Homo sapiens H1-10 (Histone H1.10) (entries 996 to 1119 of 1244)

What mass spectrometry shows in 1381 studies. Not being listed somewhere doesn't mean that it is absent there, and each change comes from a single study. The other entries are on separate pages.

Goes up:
* dexamethasone vs solvent control, in human MM1.S multiple myeloma cells: 2-fold (n=4)
* dexamethasone plus spironolactone 10 µM vs solvent control, in human MM1.S multiple myeloma cells: 2.5-fold (n=4)
* 100 nM crenolanib vs DMSO control, in human MOLM-14 acute myeloid leukemia cells: 2-fold (n=3)
* crenolanib plus HPI-1 combination vs DMSO control, in human MOLM-14 acute myeloid leukemia cells: 1.7-fold (n=3)
* ALKAL2 with lorlatinib vs ALKAL2 alone, 24 h, in human NB1 neuroblastoma cells: 1.8-fold (n=2)
* IFN-γ (48 h) vs no IFN-γ, both with negative control siRNA, in human NCI-H1944 lung adenocarcinoma cells: 1.8-fold (n=3)
* IFN-γ (48 h) vs no IFN-γ, both with PTP4A1 siRNA, in human NCI-H1944 lung adenocarcinoma cells: 2-fold (n=3)
* neural progenitor cells vs pluripotent stem cells, in neural progenitor cells differentiated from human induced pluripotent stem cells vs human induced pluripotent stem cells: 6.4-fold (n=6)
* day 21 neural stem cells vs day 0 iPSCs, in 3D neural stem cell spheroids derived from human SBAD2 iPSCs by neural induction vs human SBAD2 induced pluripotent stem cells: 2.5-fold (n=5)
* DOT1L inhibitor vs DMSO, in human OCI-Ly8 diffuse large B cell lymphoma cells: 16-fold (n=4)
* EZH2 inhibitor vs DMSO, in human OCI-Ly8 diffuse large B cell lymphoma cells: 14-fold (n=4)
* DOT1L inhibitor plus EZH2 inhibitor vs DMSO, in human OCI-Ly8 diffuse large B cell lymphoma cells: 12-fold (n=4)
* BCL2 inhibitor (72 h) vs DMSO, in human high-grade serous ovarian cancer cells: 1.5-fold (n=3)
* MEK inhibitor (72 h) vs DMSO, in human high-grade serous ovarian cancer cells: 1.6-fold (n=3)
* pancreatoblastoma vs normal, in formalin-fixed paraffin-embedded pancreas tissue from people: 1.9-fold (n=9)
* 5 uM brequinar (24 h) vs DMSO, in human PaTu-8988T pancreatic cancer cells: 1.3-fold (n=3)
* compound T (48 h) vs DMSO, in human PC3 cells: 2.3-fold (n=3)
* day 3 vs day 0 of neuronal induction, 2D culture, in human ReNcell neural stem cells differentiated into neurons: 2.1-fold (n=2)
* 10 µM TBBPA vs DMSO (8 days), in in vitro differentiated human SGBS adipocytes: 2.7-fold (n=4)
* 10 µM TCBPA vs DMSO (8 days), in in vitro differentiated human SGBS adipocytes: 2.4-fold (n=4)
* sacsin knockout vs wild type, in cell surface proteins of human SH-SY5Y cells: 2.3-fold (n=3)
* differentiated vs undifferentiated, wild type, in human SH-SY5Y neuroblastoma cells: 2.1-fold (n=3)
* 500 nM decitabine vs untreated, in human SKOV3-IP1 ovarian cancer cells: 1.6-fold (n=3)
* synovial sarcoma vs undifferentiated pleomorphic sarcoma, in formalin-fixed paraffin-embedded soft tissue sarcoma tumours from patients: 1.7-fold (n=8)
* 4 days vs 0 min of differentiation, in human pluripotent stem cells differentiating into cerebral organoids: 2.2-fold (n=4)
* 8 days vs 0 min of differentiation, in human pluripotent stem cells differentiating into cerebral organoids: 3.3-fold (n=4)
* EZH2 inhibitor vs DMSO, in human SU-DHL-6 diffuse large B cell lymphoma cells: 1.8-fold (n=4)
* DOT1L inhibitor plus EZH2 inhibitor vs DMSO, in human SU-DHL-6 diffuse large B cell lymphoma cells: 2.5-fold (n=4)
* postoperative leakage vs no leakage, day 3 after surgery, in postoperative abdominal drain fluid from patients after pancreatic surgery: 1.7-fold (n=14)
* hypoxia vs normoxia, both at pH 6.4, in human SW1222 colorectal cancer cells: 2.6-fold (n=3)
* acidic pH 6.4 vs pH 7.4, both in hypoxia, in human SW1222 colorectal cancer cells: 1.8-fold (n=3)
* SW620 vs SW480 cells, in human SW620 colorectal adenocarcinoma cells vs human SW480 colorectal adenocarcinoma cells: 1.5-fold (n=3)
* semantic dementia vs non-demented controls, in laser-microdissected grey matter of temporal cortex from human post-mortem brain: 2.2-fold (n=22)
* early-onset Alzheimer's disease vs age-matched cognitively unimpaired younger controls, in post-mortem middle temporal lobe grey matter from human donors: 1.6-fold (n=11)
* 20 nm ammonium gold nanoparticles (15 µg/mL, 24 h) vs untreated, in undifferentiated human THP-1 monocytic cells: 3.2-fold (n=3)
* 40 nM bis-HTE-dd-cGAMP for 18 h vs untreated, in human THP-1 monocytic cells: 2-fold (n=4)
* M1 polarisation (IFN-γ and LPS) vs unpolarised M0, in serum-free conditioned medium from PMA-differentiated human THP-1 macrophages: 2-fold (n=3)
* 1 µM L41 (72 h) vs untreated, in human U251 glioblastoma cells: 2.1-fold (n=3)
* 10 µM L41 (72 h) vs untreated, in human U251 glioblastoma cells: 3-fold (n=3)
* DYRK1A knockdown (doxycycline 72 h) vs same cells without doxycycline, in human U251 glioblastoma cells carrying doxycycline-inducible shRNA: 1.7-fold (n=3)
* H2O2 (60 min) vs untreated, in chromatin fraction of human U2OS cells: 2.2-fold (n=4)

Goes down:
* auranofin vs untreated control, in human A375 melanoma cells: 2.2-fold (n=3)
* gemcitabine (20 nM, 24 h) vs untreated, in human A375 melanoma cells: 1.9-fold (n=3)
* actinomycin D + nutlin-3a vs untreated, in human A549 lung carcinoma cells (lysate): 2.2-fold (n=3)
* RTCB knockout vs non-targeting control, both pre-treated with interferon alpha, in human A549 lung adenocarcinoma cells pre-treated with interferon alpha: 1.6-fold (n=4)
* bleomycin (60 ug/mL, 72 h) vs DMSO control, in human A549 lung adenocarcinoma cells: 3.6-fold (n=5)
* cisplatin vs dimethylformamide vehicle, in human A549 lung carcinoma cells: 1.7-fold (n=5)
* adrenocortical tumour vs normal adrenal tissue, in adrenal gland tissue from children: 1.6-fold (n=32)
* EBV infection (2 days) vs uninfected, in primary B cells isolated from human peripheral blood and cultured: 2.9-fold (n=3)
* EBV infection (4 days) vs uninfected, in primary B cells isolated from human peripheral blood and cultured: 13-fold (n=3)
* EBV infection (7 days) vs uninfected, in primary B cells isolated from human peripheral blood and cultured: 12-fold (n=3)
* EBV infection (14 days) vs uninfected, in primary B cells isolated from human peripheral blood and cultured: 8.7-fold (n=3)
* EBV infection (28 days) vs uninfected, in primary B cells isolated from human peripheral blood and cultured: 7.8-fold (n=3)
* high-grade (degraded) vs low-grade (intact) cartilage from the same patients, in chondrocytes freshly isolated from knee cartilage of people with osteoarthritis: 1.3-fold (n=68)
* anti-CD3/CD28 activation with IL-2 (24 h) vs unstimulated, in human CD8+ T cells isolated from peripheral blood: 2.3-fold (n=3)
* TWS119 (7 µmol/L) vs DMSO, in chronically stimulated human primary CD8+ T cells expanded in culture: 3.2-fold (n=3)
* PCM554 vs control, in human colon cancer epithelial cells in culture: 1.6-fold (n=3)
* covalent PIN1 inhibitor CL41 vs DMSO, in cultured human cells: 1.5-fold (n=2)
* rosiglitazone vs solvent control, in adipocytes differentiated in culture from stromal vascular fraction cells of human subcutaneous adipose tissue: 1.8-fold (n=7)
* DAP5 shRNA knockdown vs non-targeting shRNA, in human H9 embryonic stem cells grown on Matrigel after passage on mouse feeder fibroblasts: 2-fold (n=4)
* DRESS vs healthy skin, in pan-cytokeratin-positive keratinocytes laser-microdissected from FFPE skin biopsies of people: 1.5-fold (n=5)
* toxic epidermal necrolysis vs healthy skin, in pan-cytokeratin-positive keratinocytes laser-microdissected from FFPE skin biopsies of people: 2.6-fold (n=5)
* invasive carcinoma vs FOXJ1-negative epithelium, in laser-microdissected epithelial cells from human fallopian tube lesions and high-grade serous carcinoma: 1.5-fold (n=6)
* ADAM12S overexpression vs ZsGreen control, in human H1688 small cell lung cancer cells stably expressing ZsGreen: 2.6-fold (n=3)
* naive (passage 12 of conversion) vs primed hESCs, in acid-extracted nuclear proteins from human H9 embryonic stem cells: 4.1-fold (n=4)
* passage 6 of conversion vs primed hESCs, in acid-extracted nuclear proteins from human H9 embryonic stem cells: 3-fold (n=4)
* passage 9 of conversion vs primed hESCs, in acid-extracted nuclear proteins from human H9 embryonic stem cells: 3.6-fold (n=4)
* Melissa officinalis extract (375 µg/ml, 48 h) vs vehicle control, in human HCT116 colorectal carcinoma cells: 1.3-fold (n=3)
* BRG1 knockout after 8 months vs early time point, in human HCT116 colorectal cancer cells: 1.6-fold (n=2)
* auranofin vs untreated control, in human HCT116 colorectal carcinoma cells: 2.9-fold (n=3)
* MG132 vs DMSO in complete medium, in human HEK293T cells: 1.7-fold (n=4)
* MG132 vs DMSO in cysteine-free medium, in human HEK293T cells: 1.6-fold (n=4)
* serum-free substitute vs fetal bovine serum at seeding, 3 weeks culture, in 3D spheroids of primary human hepatocytes: 1.6-fold (n=4)
* miR-940 overexpression vs control pre-miR transfection, in human HT-1080 fibrosarcoma cells: 1.5-fold (n=4)
* PSTK knockout vs wild type, in human HT-1080 cells: 2.7-fold (n=5)
* PSTK knockout vs wild type, both treated with BSO, in human HT-1080 cells: 2.4-fold (n=5)
* ionizing radiation-induced senescence vs proliferating cells, in human hTERT RPE-1 retinal pigment epithelial cells: 12-fold (n=4)
* SARS-CoV infection (24 h) vs mock, in human Huh7 hepatoma cells: 2-fold (n=3)
* SARS-CoV infection (48 h) vs mock, in human Huh7 hepatoma cells: 1.7-fold (n=3)
* 10 µM DUBTAC A1 (48 h) vs DMSO, in human Huh7 cells: 1.7-fold (n=3)
* replicative senescent vs proliferative, in NP-40-insoluble fraction of human IMR90 lung fibroblasts: 2.1-fold (n=4)
* replicative senescent vs proliferative, both ATP-supplemented, in NP-40-insoluble fraction of human IMR90 lung fibroblasts: 2-fold (n=4)
* replicative senescent vs proliferative, in NP-40-soluble fraction of human IMR90 lung fibroblasts: 2.1-fold (n=4)
* replicative senescent vs proliferative, both ATP-supplemented, in NP-40-soluble fraction of human IMR90 lung fibroblasts: 3.3-fold (n=4)
* replicative senescent vs proliferative, in total lysate of human IMR90 lung fibroblasts: 2-fold (n=4)
* Inflachromene (5 days) vs untreated, in proliferative early-passage human IMR90 lung fibroblasts: 2.1-fold (n=3)
* replicative senescence vs proliferative cells, in human IMR90 lung fibroblasts: 1.8-fold (n=4)
* replicative senescence vs proliferative, in human IMR90 lung fibroblasts: 1.6-fold (n=4)
* replicative senescence vs proliferative, both treated with 8 uM Bortezomib for 4 h, in human IMR90 lung fibroblasts: 1.6-fold (n=4)
* induced hepatocytes vs iPSCs, both control, in induced hepatocytes differentiated from human iPSCs in culture vs human induced pluripotent stem cells: 1.6-fold (n=5)
* day 40 neurons vs undifferentiated iPSCs, in human iPSC-derived NGN2-induced glial-free excitatory neurons (igNeurons) differentiated from iPSCs: 1.9-fold (n=3)
* ML792 (400 nM, 48 h) vs DMSO vehicle, in human ChiPS4 induced pluripotent stem cells: 2.6-fold (n=4)
* lesional vs non-lesional skin of psoriasis patients, in laser-microdissected inner epidermis (excluding stratum corneum) of human skin biopsies: 2.1-fold (n=8)
* lesional psoriasis skin vs healthy control skin, in laser-microdissected inner epidermis (excluding stratum corneum) of human skin biopsies: 2.1-fold (n=8)
* iPSC-derived endothelial cells (day 21) vs undifferentiated iPSCs, in human iPSC-derived endothelial cells vs human induced pluripotent stem cells: 9.7-fold (n=3)
* day 13 of differentiation vs day 0 iPSCs, in human Ff-I01 iPSCs differentiated into hepatocyte-like cells in 2D culture: 1.6-fold (n=3)
* day 17 of differentiation vs day 0 iPSCs, in human Ff-I01 iPSCs differentiated into hepatocyte-like cells in 2D culture: 1.5-fold (n=2)
* day 21 of differentiation vs day 0 iPSCs, in human Ff-I01 iPSCs differentiated into hepatocyte-like cells in 2D culture: 2.2-fold (n=3)
* erdafitinib-resistant vs parental, in human JMSU1 bladder cancer cells: 1.8-fold (n=3)
* chronic BRAF-inhibitor resistant vs parental, both DMSO-treated, in human K029A melanoma cells: 1.3-fold (n=3)
* ATP6V1E1 knockdown vs non-targeting control, in lysosomes isolated by Lyso-IP from human K562 CRISPRi cells (total lysosomal extract): 3-fold (n=3)
* imatinib-resistant ImR vs parental K562, both drug-free, in human K562 chronic myeloid leukemia cells and their imatinib-resistant derivative ImR: 1.4-fold (n=4)
* day 34 vs day 22 of differentiation, in kidney organoids differentiated from human induced pluripotent stem cells: 1.5-fold (n=3)
* hepatocellular carcinoma vs intrahepatic cholangiocarcinoma on normal liver, in fresh-frozen tumour tissue from patients with liver or bile duct cancers: 2.4-fold (n=6)
* liver metastasis vs normal adjacent colon mucosa, in liver tissue of patients with metastatic colorectal cancer vs colon tissue of patients with metastatic colorectal cancer: 2.9-fold (n=4)
* apalutamide-resistant vs parental, in human LNCaP prostate cancer cells grown as 3D organoids in matrix: 1.5-fold (n=4)
* 10 nM R1881 vs ethanol vehicle, in human LNCaP cells grown in charcoal-stripped serum medium: 1.5-fold (n=3)
* M1 macrophages vs monocytes, in monocyte-derived myeloid cells from healthy human blood donors vs monocytes from healthy human blood donors: 5.4-fold (n=3)
* M2 macrophages vs monocytes, in monocyte-derived myeloid cells from healthy human blood donors vs monocytes from healthy human blood donors: 6.3-fold (n=3)
* stimulation (anti-CD3/CD28, IL-12, IL-18, 18 h) vs IL-2 only, in IL-2 expanded human MAIT cells isolated from blood and cultured: 1.7-fold (n=4)
* FGF2 (24 h) vs control, in human MCF-7 breast cancer cells: 2.8-fold (n=3)
* FGF4 (24 h) vs control, in human MCF-7 breast cancer cells: 2.3-fold (n=3)
* tamoxifen-resistant (TAMR) vs parental, both serum-starved and unstimulated, in human MCF7 breast cancer cells: 2-fold (n=3)
* tamoxifen-resistant (TAMR) cells with 4-hydroxytamoxifen vs parental cells in normal medium, in human MCF7 breast cancer cells: 1.6-fold (n=3)
* palbociclib (7 days) vs DMSO, in serum-containing medium, in human MDA-MB-231 breast cancer cells: 4.3-fold (n=2)
* palbociclib (7 days) vs DMSO, serum-free medium for the last 24 h, in human MDA-MB-231 breast cancer cells: 4.8-fold (n=3)
* Melbourne Medium vs conventional DMEM, both in 2D culture, in human MDA-MB-231 breast cancer cells: 2.6-fold (n=4)
* BMH-21 (18 h) vs untreated, in human MDA-MB-231 breast cancer cells: 2.2-fold (n=5)
* TR-57 (150 nM, 48 h) vs DMSO vehicle, in human MDA-MB-231 triple-negative breast cancer cells: 1.8-fold (n=11)
* MDA-MB-231 triple-negative breast cancer cells vs non-tumorigenic MCF-10A cells, in human MDA-MB-231 breast cancer cells vs human MCF-10A breast epithelial cells: 1.7-fold (n=9)
* talazoparib (50 nM, 48 h) vs DMSO, in human MEL202 R625G-DEG (SF3B1 revertant, degron knock-in) uveal melanoma cells: 1.4-fold (n=2)
* doxycycline-induced EWSR1-FLI1 knockdown vs untreated, in human MHH-ES-1 Ewing sarcoma cells with doxycycline-inducible EWSR1-FLI1 shRNA: 2.5-fold (n=3)
* CAF-induced MDSC vs immature dendritic cells, in monocyte-derived myeloid cells from healthy human blood donors: 2.1-fold (n=3)
* ONECUT2 induction with doxycycline vs uninduced, in human NCI-H510 small cell lung cancer cells with doxycycline-inducible ONECUT2: 2.9-fold (n=4)